## Plasmodium falciparum PF3D7_0617800 Histone H2A

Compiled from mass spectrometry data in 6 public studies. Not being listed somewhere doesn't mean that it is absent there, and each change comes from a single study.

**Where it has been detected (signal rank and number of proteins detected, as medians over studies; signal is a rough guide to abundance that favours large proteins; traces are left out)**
- cultured cells (Plasmodium falciparum with Homo sapiens) — rank 10 of 2500 (1 study)
- cultured cells — rank 32 of 3800 (2 studies, 2 to 61)
- gametocytes — rank 55 of 4300 (1 study)
- stage V gametocytes — rank 890 of 2300 (1 study)
- asexual blood stage (Plasmodium falciparum with Homo sapiens) — rank 1700 of 5900 (1 study)

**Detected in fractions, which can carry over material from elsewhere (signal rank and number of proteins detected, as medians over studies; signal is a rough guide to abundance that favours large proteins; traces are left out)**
- gametocytes, 35-45% sucrose fraction — rank 270 of 1700 (1 study)
- gametocytes, 25-35% sucrose fraction — rank 290 of 1600 (1 study)
- gametocytes, 45-60% sucrose fraction — rank 300 of 1700 (1 study)